CPNE7 Copine-7 in Homo sapiens

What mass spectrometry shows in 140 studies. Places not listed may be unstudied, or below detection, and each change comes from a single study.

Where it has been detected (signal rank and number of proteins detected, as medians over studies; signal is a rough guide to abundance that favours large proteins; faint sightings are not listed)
decidua [#440 of 1900 (1 study)]
appendix [#480 of 2000 (1 study)]
occipital cortex [#720 of 3800 (1 study)]
testis [#520 of 2000 (1 study)]
parietal cortex [#750 of 3700 (1 study)]
chorionic villi [#540 of 1500 (1 study)]
medulla oblongata [#820 of 2900 (1 study)]
adrenal gland [#930 of 3600 (1 study)]
seminal vesicle [#760 of 1800 (1 study)]
thyroid [#860 of 2200 (1 study)]
prefrontal cortex [#1700 of 8500 (1 study)]
tonsil [#960 of 2200 (1 study)]
temporal lobe [#1300 of 3800 (1 study)]
C-33 A cells [#800 of 1400 (1 study)]
prostate [#1100 of 2500 (1 study)]
CA1 region of hippocampus [#1800 of 5300 (1 study)]
brain [#1700 of 4300 (2 studies, 1300 to 2100)]
MO3.13 cells [#1100 of 1700 (1 study)]
white matter [#2200 of 6900 (1 study)]
endometrium [#1700 of 4000 (1 study)]
placenta [#1300 of 2500 (1 study)]
entorhinal cortex [#1900 of 4800 (1 study)]
lung microvascular endothelial cells [#1900 of 4600 (1 study)]
cholangiocytes [#2400 of 7500 (1 study)]
perirhinal cortex [#2100 of 4900 (1 study)]
hCMEC/D3 cells [#1700 of 3200 (1 study)]
anus [#1500 of 2600 (1 study)]
iPSC-derived cortical neurons [#2100 of 4600 (1 study)]
hippocampus [#2000 of 4200 (3 studies, 1600 to 2200)]
gingival fibroblasts (Homo sapiens with Human alphaherpesvirus 1) [#2300 of 5200 (1 study)]
prostate tumor orthograft (Homo sapiens with Mus musculus) [#1800 of 3000 (1 study)]
frontal cortex [#2000 of 3700 (3 studies, 780 to 3100)]
iPSC-derived neurons [#2800 of 6900 (3 studies, 1800 to 3900)]
osteoblasts [#2900 of 7100 (1 study)]
hTERT RPE-1 cells [#3200 of 7800 (2 studies, 3000 to 3400)]
A549 cells (Homo sapiens with Influenza A virus) [#3400 of 8600 (1 study)]
RCC4 cells [#2900 of 6300 (1 study)]
colon cancer cells [#2900 of 6100 (1 study)]
22Rv1 cells [#2900 of 6300 (4 studies, 1300 to 3400)]
middle temporal gyrus [#2100 of 3200 (1 study)]
HCT116 cells [#3100 of 6300 (21 studies, middle half 2700 to 3400)]
A673 cells [#3100 of 5900 (2 studies, 2400 to 3800)]
cancer cell lines [#3400 of 7300 (1 study)]
SUM159PT cells [#3300 of 6400 (1 study)]
cerebral cortex [#3100 of 5600 (3 studies, 2500 to 3800)]
temporal cortex [#3000 of 5300 (1 study)]
renal proximal tubular epithelial cells [#3300 of 6400 (1 study)]
renal proximal tubular epithelial cells (Homo sapiens with BK polyomavirus) [#3400 of 6400 (1 study)]
IMR-90 cells [#3700 of 7500 (1 study)]
MIA PaCa-2 cells [#3700 of 7000 (3 studies, 3300 to 4900)]
soleus muscle [#3400 of 5800 (1 study)]
prostate cancer cells [#4100 of 8400 (2 studies, 3000 to 5200)]
SK-N-BE(2) cells [#4000 of 7600 (1 study)]
NCI-H1975 cells [#4200 of 7900 (1 study)]
U-87 MG cells [#4300 of 7900 (2 studies, 2900 to 5600)]
SW620 cells [#4100 of 7200 (1 study)]
bone marrow mesenchymal stem cells [#4100 of 7100 (1 study)]
SU.86.86 cells [#4300 of 7900 (1 study)]
HUVEC-CS cells [#3800 of 5900 (1 study)]
HAP1 cells [#4200 of 7200 (5 studies, 3300 to 4900)]
Kasumi-1 cells [#3800 of 5900 (1 study)]
mesenchymal stem cells [#4100 of 6900 (2 studies, 3600 to 4700)]
D283 Med cells [#4900 of 9600 (1 study)]
Huh7 cells [#4200 of 7200 (1 study)]
pericytes [#4000 of 6500 (1 study)]
HEK293 cells [#5300 of 11000 (1 study)]
Mast97 cells [#4700 of 8700 (1 study)]
NALM-6 cells [#4600 of 8100 (1 study)]
BLM cells [#4600 of 7700 (1 study)]
pericytes (Homo sapiens with Severe acute respiratory syndrome coronavirus 2) [#4200 of 6500 (1 study)]
NCI-H2030 cells [#4600 of 7900 (1 study)]
H1299 cells [#4500 of 7500 (2 studies, 4000 to 5100)]
pericytes (Homo sapiens with Human immunodeficiency virus 1 with Severe acute respiratory syndrome coronavirus 2) [#4200 of 6500 (1 study)]
PANC-1 cells [#4800 of 8200 (2 studies, 4500 to 5100)]
iPSC-derived astrocytes [#4400 of 6900 (2 studies, 4100 to 4700)]
kidney tubular epithelial cells [#5100 of 9200 (1 study)]
RKO cells [#4500 of 7300 (1 study)]
iPSC-derived dopaminergic neurons [#5000 of 8800 (1 study)]
A2780 cells [#4600 of 7300 (1 study)]
A549 cells [#4800 of 7800 (4 studies, 3500 to 6100)]
A549 cells (Homo sapiens with Simian adenovirus Y25 with Severe acute respiratory syndrome coronavirus 2) [#4400 of 6400 (1 study)]
MEL202 R625G-DEG cells [#5100 of 7900 (1 study)]
KCNR cells [#5300 of 8700 (1 study)]
PSN1 cells [#5400 of 8900 (1 study)]
MDA-MB-468 cells [#4700 of 6700 (1 study)]
LS180 cells [#6000 of 11000 (1 study)]
SEM cells [#5200 of 8100 (1 study)]
Caco-2 cells (Homo sapiens with Severe acute respiratory syndrome coronavirus 2) [#5000 of 7400 (1 study)]
osteosarcoma cells [#4900 of 7100 (1 study)]
Calu-3 cells [#5000 of 7400 (1 study)]
Calu-3 cells (Homo sapiens with Severe acute respiratory syndrome coronavirus 2) [#5100 of 7400 (1 study)]
MEG-01 cells [#5100 of 7400 (1 study)]
Caco-2 cells [#5100 of 7400 (1 study)]
MCF7 cells [#5600 of 8900 (1 study)]
cardiac endothelial cells [#5500 of 8400 (1 study)]
MAST109 cells [#5700 of 8700 (1 study)]
A375 cells [#5900 of 9000 (1 study)]
kidney endothelial cells [#5700 of 8500 (1 study)]
lung endothelial cells [#5900 of 8500 (1 study)]
SK-MEL-28 cells [#7400 of 11000 (1 study)]

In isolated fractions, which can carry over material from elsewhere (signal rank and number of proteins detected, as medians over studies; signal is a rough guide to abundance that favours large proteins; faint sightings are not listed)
neuroblastoma xenograft, plasma membrane [#760 of 4000 (1 study)]
angular gyrus, sarkosyl-insoluble fraction [#2000 of 7500 (1 study)]

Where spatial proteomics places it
cytosol [NCI-H2009 cells]

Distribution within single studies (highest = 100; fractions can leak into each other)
BT-549 cells 100, HCC1187 cells 67, HCC1569 cells 52, LCC2 cells 41, down to HCC70 cells 13
HCC1599 cells 100, HCC2157 cells 82, BT-549 cells 78, MDA-MB-231 cells 68, down to MDA-MB-453 cells 49
697 cells 100, MHH-CALL-4 cells 96, ALL-PO cells 94, MHH-CALL-3 cells 89, down to MOLT-14 cells 17
HCT116 cells 100, RPE1 cells 82, HEK293T cells 21, U2OS cells 17

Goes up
human 1BR3-hTERT immortalized fibroblasts; 6 Gy irradiation (48 h) vs untreated, in PBRM1 knockout cells: 1.8× (n=2)
human 22Rv1 prostate cancer cells vs human RWPE-1 benign prostate epithelial cells; 22Rv1 prostate cancer cells vs benign RWPE-1 cells, both in MEM: 2.5× (n=3)
human A549 lung adenocarcinoma cells; bleomycin (60 ug/mL, 72 h) vs DMSO control: 1.8× (n=5)
10-week cortical organoids differentiated from human induced pluripotent stem cells vs human induced pluripotent stem cells (UCLiOO017-A-1 line); cortical organoids (IDMA medium) vs undifferentiated iPSCs: quantified only in IDMA organoid (n=3)
10-week cortical organoids differentiated from human induced pluripotent stem cells vs human induced pluripotent stem cells (UCLiOO017-A-1 line); cortical organoids (BrainPhys medium) vs undifferentiated iPSCs: quantified only in BrainPhys organoid (n=3)
human HCC827 lung adenocarcinoma cells; gefitinib-resistant HCC827/GR vs parental HCC827: 39× (n=3)
human HT29 colorectal cancer cells; PHD2 and GSTP1 double knockout vs control: 1.5× (n=3)
NP-40-insoluble fraction of human IMR90 lung fibroblasts; replicative senescent vs proliferative: 2.6× (n=4)
NP-40-insoluble fraction of human IMR90 lung fibroblasts; replicative senescent vs proliferative, both ATP-supplemented: 2.4× (n=4)
NP-40-soluble fraction of human IMR90 lung fibroblasts; replicative senescent vs proliferative: 2× (n=4)
NP-40-soluble fraction of human IMR90 lung fibroblasts; replicative senescent vs proliferative, both ATP-supplemented: 2.2× (n=4)
total lysate of human IMR90 lung fibroblasts; replicative senescent vs proliferative: 2.3× (n=4)
proliferative early-passage human IMR90 lung fibroblasts; serum starvation (0.01% FBS, 1 day) vs complete medium: 1.5× (n=3)
human IMR90 lung fibroblasts; replicative senescent vs proliferative cells: 1.9× (n=4)
human IMR90 lung fibroblasts; replicative senescence vs proliferative cells: 2.2× (n=4)
human IMR90 lung fibroblasts; replicative senescence vs proliferative: 2.5× (n=4)
human IMR90 lung fibroblasts; replicative senescence vs proliferative, both treated with 8 uM Bortezomib for 4 h: 2.6× (n=4)
human iPSC-derived NGN2-induced glial-free excitatory neurons (igNeurons) differentiated from iPSCs; day 40 neurons vs undifferentiated iPSCs: quantified only in Day 40 (n=3)
human iPSC-derived cells carrying doxycycline-inducible NGN2, cultured feeder-free; day 7 of neuronal induction vs undifferentiated iPSCs: quantified only in Day 7 neurons (n=3)
human iPSC-derived cells carrying doxycycline-inducible NGN2, cultured feeder-free; day 14 of neuronal induction vs undifferentiated iPSCs: quantified only in Day 14 neurons (n=3)
human KOLF2.1J iPSCs differentiated into neurons in culture; day 10 of neuronal differentiation vs undifferentiated iPSCs: quantified only in day 10 (n=5)
human KOLF2.1J iPSCs differentiated into neurons in culture; day 14 of neuronal differentiation vs undifferentiated iPSCs: quantified only in day 14 (n=5)
human KOLF2.1J iPSCs differentiated into neurons in culture; day 21 of neuronal differentiation vs undifferentiated iPSCs: quantified only in day 21 (n=5)
human KOLF2.1J iPSCs differentiated into neurons in culture; day 28 of neuronal differentiation vs undifferentiated iPSCs: quantified only in day 28 (n=5)
human PaTu-8902 pancreatic cancer cells; 5 uM brequinar (24 h) vs DMSO: 1.3× (n=3)
human RPE1 cells arrested in G1 with palbociclib; enlarged cells vs contact-inhibited cells, both in palbociclib for 6 days: 1.8× (n=3)
in vitro differentiated human SGBS adipocytes; 10 µM TBBPA vs DMSO (8 days): 1.7× (n=4)
human SW620 colorectal adenocarcinoma cells vs human SW480 colorectal adenocarcinoma cells; SW620 vs SW480 cells: 1.4× (n=3)
PMA-differentiated human THP-1 macrophages; MVA infection (12 h) vs mock-infected (12 h): 1.6× (n=2)
PMA-differentiated human THP-1 macrophages; MVA infection with cytosine arabinoside (12 h) vs mock-infected (12 h): 1.4× (n=2)
human UM-Chor1 chordoma cells expressing Cas9; TBXT-inhibiting DARPin D4 vs control DARPin E3_5, both with non-targeting sgRNA: 1.6× (n=3)
human UM-Chor1 chordoma cells expressing Cas9; TBXT-inhibiting DARPin D4 vs control DARPin E3_5, both with IGFBP3 knockout: 1.8× (n=3)

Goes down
cultured human cells; FBL knockdown vs scrambled control, 96 h: 1.6× (n=3)
human HCT116 colorectal cancer cells; BRG1 knockout after 8 months vs early time point: 1.8× (n=2)
human HCT116 colorectal cancer cells; CSC-enriched spheroids in serum-free 3D culture vs adherent parental cells in serum-containing medium: 2.8× (n=3)
proliferative early-passage human IMR90 lung fibroblasts; Inflachromene (5 days) vs untreated: 2.3× (n=3)
human induced pluripotent stem cells 201B7 vs human dermal fibroblasts HDF1388 in culture; iPSC 201B7 vs parental dermal fibroblasts: quantified only in Fibroblasts (n=3)
human LNCaP cells; compound T (48 h) vs DMSO: 1.7× (n=3)
human pancreatic ductal adenocarcinoma cells; JWJ-01-306 (5 days) vs DMSO: 1.7× (n=3)
primary proximal tubular epithelial cells cultured from human kidney; hypoxia (1% O2, 24 h) vs normoxia (20% O2, 24 h): 1.3× (n=3)
human PSN1 pancreatic cancer cells; JNJ-64619178 plus indisulam (96 h) vs DMSO: 1.7× (n=8)
human RD embryonal rhabdomyosarcoma cells; STAU1 knockdown vs control: 2.1× (n=3)
human ReNcell neural stem cells differentiated into neurons; day 3 vs day 0 of neuronal induction, 2D culture: 1.4× (n=2)
human ReNcell neural stem cells differentiated into neurons; day 8 vs day 0 of neuronal induction, 2D culture: 2.4× (n=2)
human ReNcell neural stem cells differentiated into neurons; day 18 vs day 0 of neuronal induction, 2D culture: 1.9× (n=2)
human ReNcell neural stem cells differentiated into neurons; day 3 vs day 0 of neuronal induction, 3D culture: 1.5× (n=2); this study has 2 more such comparisons
human RPE1 cells arrested in G1 with palbociclib; palbociclib alone (enlarged) vs palbociclib plus Torin1 for 6 days: 1.4× (n=3)
human SW1222 colorectal cancer cells; acidic pH 6.4 vs pH 7.4, both in hypoxia: 1.6× (n=3)
formalin-fixed paraffin-embedded testis biopsies from men with azoospermia; hypospermatogenesis vs obstructive azoospermia with normal spermatogenesis: 1.5× (n=9)
formalin-fixed paraffin-embedded testis biopsies from men with azoospermia; Sertoli cell only syndrome vs obstructive azoospermia with normal spermatogenesis: 2.3× (n=9)

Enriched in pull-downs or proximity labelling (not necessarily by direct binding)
His-PARP10 pull-downs from human HCT116 cell lysate; PARP10 pull-down vs control pull-down: 4.7× (n=4)
streptavidin pull-downs of biotinylated proteins from human HCT116 cells; BioID2-CLUH vs GFP-BioID2: 5.7× (n=3)

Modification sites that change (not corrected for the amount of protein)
S628 phosphorylation (Q9UBL6): human RPE-1 retinal pigment epithelial cells; kinase-dead DYRK1A(K188R)-SFB vs wild-type DYRK1A-SFB overexpression: 1.5× lower (n=4)
T632 phosphorylation (Q9UBL6): human RPE-1 retinal pigment epithelial cells; kinase-dead DYRK1A(K188R)-SFB vs wild-type DYRK1A-SFB overexpression: 1.3× lower (n=4)